Yarrowia lipolytica TAH18 (Note:Similar to TAH18 NADPH-dependent diflavin oxidoreductase 1 (Yarrowia lipolytica (strain CLIB 122 / E 150)))

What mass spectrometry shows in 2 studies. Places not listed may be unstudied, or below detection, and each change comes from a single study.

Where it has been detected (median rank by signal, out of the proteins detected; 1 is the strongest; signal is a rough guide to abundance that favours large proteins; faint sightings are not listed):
• cultured cells  no. 2400 of 4300 (2 studies, 2200 to 2700)

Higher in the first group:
• Yarrowia lipolytica W29 cells in a time-course culture; 29 h vs 8 h: 1.5× (n=2)
• Yarrowia lipolytica W29 cells in a time-course culture; 50 h vs 8 h: 1.6× (n=3)